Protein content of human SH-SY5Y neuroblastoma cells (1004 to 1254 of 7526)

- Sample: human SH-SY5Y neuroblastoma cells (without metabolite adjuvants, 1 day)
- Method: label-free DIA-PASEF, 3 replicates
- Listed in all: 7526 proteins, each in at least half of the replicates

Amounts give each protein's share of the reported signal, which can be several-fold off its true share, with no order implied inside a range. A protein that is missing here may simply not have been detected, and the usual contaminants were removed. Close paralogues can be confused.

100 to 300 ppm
- AARS1 – Alanine--tRNA ligase, cytoplasmic [P49588]
- ABAT – 4-aminobutyrate aminotransferase, mitochondrial [P80404]
- ACAT2 – Acetyl-CoA acetyltransferase, cytosolic [Q9BWD1]
- AGK – Acylglycerol kinase, mitochondrial [Q53H12]
- AIMP2 – Aminoacyl tRNA synthase complex-interacting multifunctional protein 2 [Q13155]
- AK3 – GTP:AMP phosphotransferase AK3, mitochondrial [Q9UIJ7]
- ALCAM – CD166 antigen [Q13740]
- ALDH7A1 – Alpha-aminoadipic semialdehyde dehydrogenase [P49419]
- AP1B1 – AP-1 complex subunit beta-1 [Q10567]
- AP2A2 – AP-2 complex subunit alpha-2 [O94973]
- AP2M1 – AP-2 complex subunit mu [Q96CW1]
- APMAP – Adipocyte plasma membrane-associated protein [Q9HDC9]
- APOO – MICOS complex subunit MIC26 [Q9BUR5]
- ARCN1 – Coatomer subunit delta [P48444]
- ARF4 – ADP-ribosylation factor 4 [P18085]
- ARHGAP1 – Rho GTPase-activating protein 1 [Q07960]
- ARL8B – ADP-ribosylation factor-like protein 8B [Q9NVJ2]
- ARPC1A – Actin-related protein 2/3 complex subunit 1A [Q92747]
- ARPC1B – Actin-related protein 2/3 complex subunit 1B [O15143]
- ATOX1 – Copper transport protein ATOX1 [O00244]
- ATP2A3 – Sarcoplasmic/endoplasmic reticulum calcium ATPase 3 [Q93084]
- ATP5IF1 – ATPase inhibitor, mitochondrial [Q9UII2]
- ATP6V1A – V-type proton ATPase catalytic subunit A [P38606]
- ATP6V1B2 – V-type proton ATPase subunit B, brain isoform [P21281]
- ATXN10 – Ataxin-10 [Q9UBB4]
- BANF1 – Barrier-to-autointegration factor [O75531]
- BAX – Apoptosis regulator BAX [Q07812]
- BTF3 – Transcription factor BTF3 [P20290]
- BZW1 – eIF5-mimic protein 2 [Q7L1Q6]
- CAD – Multifunctional protein CAD [P27708]
- CALM1 – Calmodulin-1 [P0DP23]
- CAP2 – Adenylyl cyclase-associated protein 2 [P40123]
- CAPNS1 – Calpain small subunit 1 [P04632]
- CAPRIN1 – Caprin-1 [Q14444]
- CEP170 – Centrosomal protein of 170 kDa [Q5SW79]
- CERS2 – Ceramide synthase 2 [Q96G23]
- CHD3 – Chromodomain-helicase-DNA-binding protein 3 [Q12873]
- CKMT1A – Creatine kinase U-type, mitochondrial [P12532]
- CMPK1 – UMP-CMP kinase [P30085]
- COPB1 – Coatomer subunit beta [P53618]
- CORO1B – Coronin-1B [Q9BR76]
- CRYZ – Quinone oxidoreductase [Q08257]
- CTNNA1 – Catenin alpha-1 [P35221]
- CTNND1 – Catenin delta-1 [O60716]
- CTPS1 – CTP synthase 1 [P17812]
- CYB5R3 – NADH-cytochrome b5 reductase 3 [P00387]
- CYP51A1 – Lanosterol 14-alpha demethylase [Q16850]
- DBH – Dopamine beta-hydroxylase [P09172]
- DCTN2 – Dynactin subunit 2 [Q13561]
- DCTPP1 – dCTP pyrophosphatase 1 [Q9H773]
- DDX42 – ATP-dependent RNA helicase DDX42 [Q86XP3]
- DDX47 – Probable ATP-dependent RNA helicase DDX47 [Q9H0S4]
- DHRS7 – Dehydrogenase/reductase SDR family member 7 [Q9Y394]
- DNMT3A – DNA (cytosine-5)-methyltransferase 3A [Q9Y6K1]
- DR1 – Protein Dr1 [Q01658]
- DRAP1 – Dr1-associated corepressor [Q14919]
- DTYMK – Thymidylate kinase [P23919]
- EBNA1BP2 – Probable rRNA-processing protein EBP2 [Q99848]
- EBP – 3-beta-hydroxysteroid-Delta(8),Delta(7)-isomerase [Q15125]
- EDF1 – Endothelial differentiation-related factor 1 [O60869]
- EIF2S1 – Eukaryotic translation initiation factor 2 subunit 1 [P05198]
- EIF3B – Eukaryotic translation initiation factor 3 subunit B [P55884]
- EIF3D – Eukaryotic translation initiation factor 3 subunit D [O15371]
- EIF3K – Eukaryotic translation initiation factor 3 subunit K [Q9UBQ5]
- ELAVL3 – ELAV-like protein 3 [Q14576]
- ERP44 – Endoplasmic reticulum resident protein 44 [Q9BS26]
- ESYT1 – Extended synaptotagmin-1 [Q9BSJ8]
- EXOSC4 – Exosome complex component RRP41 [Q9NPD3]
- FHL1 – Four and a half LIM domains protein 1 [Q13642]
- FIS1 – Mitochondrial fission 1 protein [Q9Y3D6]
- FKBP8 – Peptidyl-prolyl cis-trans isomerase FKBP8 [Q14318]
- FSD1 – Fibronectin type III and SPRY domain-containing protein 1 [Q9BTV5]
- G3BP2 – Ras GTPase-activating protein-binding protein 2 [Q9UN86]
- GAA – Lysosomal alpha-glucosidase [P10253]
- GBA1 – Lysosomal acid glucosylceramidase [P04062]
- GLG1 – Golgi apparatus protein 1 [Q92896]
- GLRX3 – Glutaredoxin-3 [O76003]
- GLS – Glutaminase kidney isoform, mitochondrial [O94925]
- GLUD1 – Glutamate dehydrogenase 1, mitochondrial [P00367]
- GNAI1 – Guanine nucleotide-binding protein G(i) subunit alpha-1 [P63096]
- GNL3 – Guanine nucleotide-binding protein-like 3 [Q9BVP2]
- GNPDA1 – Glucosamine-6-phosphate deaminase 1 [P46926]
- GRB2 – Growth factor receptor-bound protein 2 [P62993]
- GSPT1 – Eukaryotic peptide chain release factor GTP-binding subunit ERF3A [P15170]
- GSR – Glutathione reductase, mitochondrial [P00390]
- HARS2 – Histidine--tRNA ligase, mitochondrial [P49590]
- HCFC1 – Host cell factor 1 [P51610]
- HDHD5 – Haloacid dehalogenase-like hydrolase domain-containing 5 [Q9BXW7]
- HIBADH – 3-hydroxyisobutyrate dehydrogenase, mitochondrial [P31937]
- HLA-A – HLA class I histocompatibility antigen, A alpha chain [P04439]
- HLA-C – HLA class I histocompatibility antigen, C alpha chain [P10321]
- HMGN2 – Non-histone chromosomal protein HMG-17 [P05204]
- HPCA – Neuron-specific calcium-binding protein hippocalcin [P84074]
- HPRT1 – Hypoxanthine-guanine phosphoribosyltransferase [P00492]
- HSD17B11 – Estradiol 17-beta-dehydrogenase 11 [Q8NBQ5]
- IDH3A – Isocitrate dehydrogenase [NAD] subunit alpha, mitochondrial [P50213]
- IMPDH1 – Inosine-5'-monophosphate dehydrogenase 1 [P20839]
- IPO9 – Importin-9 [Q96P70]
- IQGAP1 – Ras GTPase-activating-like protein IQGAP1 [P46940]
- ITPA – Inosine triphosphate pyrophosphatase [Q9BY32]
- IWS1 – Protein IWS1 homolog [Q96ST2]
- JPT2 – Jupiter microtubule associated homolog 2 [Q9H910]
- KCTD12 – BTB/POZ domain-containing protein KCTD12 [Q96CX2]
- KHDRBS3 – KH domain-containing, RNA-binding, signal transduction-associated protein 3 [O75525]
- KIF21A – Kinesin-like protein KIF21A [Q7Z4S6]
- KLC1 – Kinesin light chain 1 [Q07866]
- KPNA2 – Importin subunit alpha-1 [P52292]
- KPNA3 – Importin subunit alpha-4 [O00505]
- LAMP2 – Lysosome-associated membrane glycoprotein 2 [P13473]
- LANCL1 – Glutathione S-transferase LANCL1 [O43813]
- LAP3 – Cytosol aminopeptidase [P28838]
- LASP1 – LIM and SH3 domain protein 1 [Q14847]
- LBR – Delta(14)-sterol reductase LBR [Q14739]
- LGALS3 – Galectin-3 [P17931]
- LLPH – Protein LLP homolog [Q9BRT6]
- LSM4 – U6 snRNA-associated Sm-like protein LSm4 [Q9Y4Z0]
- MAGED2 – Melanoma-associated antigen D2 [Q9UNF1]
- MAP1LC3B2 – Microtubule-associated protein 1 light chain 3 beta 2 [A6NCE7]
- MAT2B – Methionine adenosyltransferase 2 subunit beta [Q9NZL9]
- MICAL2 – [F-actin]-monooxygenase MICAL2 [O94851]
- MRPL15 – Large ribosomal subunit protein uL15m [Q9P015]
- MRPL17 – Large ribosomal subunit protein bL17m [Q9NRX2]
- MRPL19 – Large ribosomal subunit protein bL19m [P49406]
- MRPL22 – Large ribosomal subunit protein uL22m [Q9NWU5]
- MRPL3 – Large ribosomal subunit protein uL3m [P09001]
- MRPL38 – Large ribosomal subunit protein mL38 [Q96DV4]
- MRPL41 – Large ribosomal subunit protein mL41 [Q8IXM3]
- MRPL50 – Large ribosomal subunit protein mL50 [Q8N5N7]
- MRPL53 – Large ribosomal subunit protein mL53 [Q96EL3]
- MRPS23 – Small ribosomal subunit protein mS23 [Q9Y3D9]
- MRTO4 – mRNA turnover protein 4 homolog [Q9UKD2]
- MYG1 – MYG1 exonuclease [Q9HB07]
- NAA10 – N-alpha-acetyltransferase 10 [P41227]
- NAT10 – RNA cytidine acetyltransferase [Q9H0A0]
- NCBP1 – Nuclear cap-binding protein subunit 1 [Q09161]
- NCSTN – Nicastrin [Q92542]
- NDUFA9 – NADH dehydrogenase [ubiquinone] 1 alpha subcomplex subunit 9, mitochondrial [Q16795]
- NDUFS1 – NADH-ubiquinone oxidoreductase 75 kDa subunit, mitochondrial [P28331]
- NDUFS8 – NADH dehydrogenase [ubiquinone] iron-sulfur protein 8, mitochondrial [O00217]
- NDUFV1 – NADH dehydrogenase [ubiquinone] flavoprotein 1, mitochondrial [P49821]
- NEFL – Neurofilament light polypeptide [P07196]
- NME4 – Nucleoside diphosphate kinase, mitochondrial [O00746]
- NNT – NAD(P) transhydrogenase, mitochondrial [Q13423]
- NUDCD1 – NudC domain-containing protein 1 [Q96RS6]
- NUP205 – Nuclear pore complex protein Nup205 [Q92621]
- NUP98 – Nuclear pore complex protein Nup98-Nup96 [P52948]
- OGDH – 2-oxoglutarate dehydrogenase complex component E1 [Q02218]
- OXSR1 – Serine/threonine-protein kinase OSR1 [O95747]
- P0DN79
- PAK3 – Serine/threonine-protein kinase PAK 3 [O75914]
- PCYOX1 – Prenylcysteine oxidase 1 [Q9UHG3]
- PDCD11 – Protein RRP5 homolog [Q14690]
- PDCD6 – Programmed cell death protein 6 [O75340]
- PDLIM1 – PDZ and LIM domain protein 1 [O00151]
- PDLIM4 – PDZ and LIM domain protein 4 [P50479]
- PDLIM7 – PDZ and LIM domain protein 7 [Q9NR12]
- PELP1 – Proline-, glutamic acid- and leucine-rich protein 1 [Q8IZL8]
- PEPD – Xaa-Pro dipeptidase [P12955]
- PES1 – Pescadillo homolog [O00541]
- PFAS – Phosphoribosylformylglycinamidine synthase [O15067]
- PFKL – ATP-dependent 6-phosphofructokinase, liver type [P17858]
- PGAM5 – Serine/threonine-protein phosphatase PGAM5, mitochondrial [Q96HS1]
- PGM1 – Phosphoglucomutase-1 [P36871]
- PHOX2A – Paired mesoderm homeobox protein 2A [O14813]
- PITPNB – Phosphatidylinositol transfer protein beta isoform [P48739]
- PMPCA – Mitochondrial-processing peptidase subunit alpha [Q10713]
- PMPCB – Mitochondrial-processing peptidase subunit beta [O75439]
- PNO1 – RNA-binding protein PNO1 [Q9NRX1]
- POR – NADPH--cytochrome P450 reductase [P16435]
- PPA2 – Inorganic pyrophosphatase 2, mitochondrial [Q9H2U2]
- PPIH – Peptidyl-prolyl cis-trans isomerase H [O43447]
- PRPF3 – U4/U6 small nuclear ribonucleoprotein Prp3 [O43395]
- PRPF31 – U4/U6 small nuclear ribonucleoprotein Prp31 [Q8WWY3]
- PRPF4 – U4/U6 small nuclear ribonucleoprotein Prp4 [O43172]
- PRPS1 – Ribose-phosphate pyrophosphokinase 1 [P60891]
- PSMB3 – Proteasome subunit beta type-3 [P49720]
- PSMD4 – 26S proteasome non-ATPase regulatory subunit 4 [P55036]
- PSMD7 – 26S proteasome non-ATPase regulatory subunit 7 [P51665]
- PSME3 – Proteasome activator complex subunit 3 [P61289]
- PSPC1 – Paraspeckle component 1 [Q8WXF1]
- PUF60 – Poly(U)-binding-splicing factor PUF60 [Q9UHX1]
- PUM1 – Pumilio homolog 1 [Q14671]
- PWP2 – Periodic tryptophan protein 2 homolog [Q15269]
- QDPR – Dihydropteridine reductase [P09417]
- RAB10 – Ras-related protein Rab-10 [P61026]
- RANGAP1 – Ran GTPase-activating protein 1 [P46060]
- RBFOX2 – RNA binding protein fox-1 homolog 2 [O43251]
- RBM28 – RNA-binding protein 28 [Q9NW13]
- RBM4B – RNA-binding protein 4B [Q9BQ04]
- RCN1 – Reticulocalbin-1 [Q15293]
- RDH11 – Retinol dehydrogenase 11 [Q8TC12]
- RER1 – Protein RER1 [O15258]
- RHEB – GTP-binding protein Rheb [Q15382]
- RPL36A – Large ribosomal subunit protein eL42 [P83881]
- RPS15 – Small ribosomal subunit protein uS19 [P62841]
- RRP1 – Ribosomal RNA processing protein 1 homolog A [P56182]
- RRP12 – RRP12-like protein [Q5JTH9]
- RTN1 – Reticulon-1 [Q16799]
- RUFY1 – RUN and FYVE domain-containing protein 1 [Q96T51]
- SCO1 – Protein SCO1 homolog, mitochondrial [O75880]
- SELENOF – Selenoprotein F [O60613]
- SELENOH – Selenoprotein H [Q8IZQ5]
- SERPINB8 – Serpin B8 [P50452]
- SF3B6 – Splicing factor 3B subunit 6 [Q9Y3B4]
- SFXN3 – Sideroflexin-3 [Q9BWM7]
- SGTA – Small glutamine-rich tetratricopeptide repeat-containing protein alpha [O43765]
- SLC2A1 – Solute carrier family 2, facilitated glucose transporter member 1 [P11166]
- SMARCE1 – SWI/SNF-related matrix-associated actin-dependent regulator of chromatin subfamily E member 1 [Q969G3]
- SMC3 – Structural maintenance of chromosomes protein 3 [Q9UQE7]
- SNAP91 – Clathrin coat assembly protein AP180 [O60641]
- SNW1 – SNW domain-containing protein 1 [Q13573]
- SNX2 – Sorting nexin-2 [O60749]
- SRP68 – Signal recognition particle subunit SRP68 [Q9UHB9]
- SRRM2 – Serine/arginine repetitive matrix protein 2 [Q9UQ35]
- SRSF10 – Serine/arginine-rich splicing factor 10 [O75494]
- SRSF5 – Serine/arginine-rich splicing factor 5 [Q13243]
- STRAP – Serine-threonine kinase receptor-associated protein [Q9Y3F4]
- TBL3 – Transducin beta-like protein 3 [Q12788]
- TBRG4 – FAST kinase domain-containing protein 4 [Q969Z0]
- TCEA1 – Transcription elongation factor A protein 1 [P23193]
- TCERG1 – Transcription elongation regulator 1 [O14776]
- TCOF1 – Treacle protein [Q13428]
- TFG – Protein TFG [Q92734]
- TIMM13 – Mitochondrial import inner membrane translocase subunit Tim13 [Q9Y5L4]
- TIMM50 – Mitochondrial import inner membrane translocase subunit TIM50 [Q3ZCQ8]
- TMED4 – Transmembrane emp24 domain-containing protein 4 [Q7Z7H5]
- TMT1A – Thiol S-methyltransferase TMT1A [Q9H8H3]
- TNPO1 – Transportin-1 [Q92973]
- TNPO3 – Transportin-3 [Q9Y5L0]
- TOP2A – DNA topoisomerase 2-alpha [P11388]
- TP53BP1 – TP53-binding protein 1 [Q12888]
- TPD52L2 – Tumor protein D54 [O43399]
- TRMT10C – tRNA methyltransferase 10 homolog C [Q7L0Y3]
- TRMT112 – Multifunctional methyltransferase subunit TRM112-like protein [Q9UI30]
- TXNL1 – Thioredoxin-like protein 1 [O43396]
- TXNRD1 – Thioredoxin reductase 1, cytoplasmic [Q16881]
- UBTF – Nucleolar transcription factor 1 [P17480]
- UFD1 – Ubiquitin recognition factor in ER-associated degradation protein 1 [Q92890]
- UQCRB – Cytochrome b-c1 complex subunit 7 [P14927]
- UQCRC2 – Cytochrome b-c1 complex subunit 2, mitochondrial [P22695]
- VEZF1 – Vascular endothelial zinc finger 1 [Q14119]
- VPS4A – Vacuolar protein sorting-associated protein 4A [Q9UN37]
- WARS1 – Tryptophan--tRNA ligase, cytoplasmic [P23381]
- WBP2 – WW domain-binding protein 2 [Q969T9]
- WDR18 – WD repeat-containing protein 18 [Q9BV38]
- WDR82 – WD repeat-containing protein 82 [Q6UXN9]
- XRN2 – 5'-3' exoribonuclease 2 [Q9H0D6]
- YARS1 – Tyrosine--tRNA ligase, cytoplasmic [P54577]
- ZNF207 – BUB3-interacting and GLEBS motif-containing protein ZNF207 [O43670]
- ZNF326 – DBIRD complex subunit ZNF326 [Q5BKZ1]
- ZYX – Zyxin [Q15942]